== Arabidopsis thaliana At1g08570, Thioredoxin-like 1-1, chloroplastic ==

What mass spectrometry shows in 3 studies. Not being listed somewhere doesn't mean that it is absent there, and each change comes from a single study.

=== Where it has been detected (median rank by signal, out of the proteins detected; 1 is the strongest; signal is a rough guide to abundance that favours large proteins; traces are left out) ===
- seed  no. 5100 of 7800 (1 study)

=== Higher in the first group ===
- gun1-101 clpc1 double mutant (20 days) vs wild type (11 days) — seedlings of Arabidopsis thaliana Col-0 — quantified only in gun1 clpc1 double (n=3)

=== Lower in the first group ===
- imbibed (48 h) vs after-ripened seeds, monosomal fraction — seeds of Arabidopsis thaliana accession Cvi-0 — 4.1× (n=3)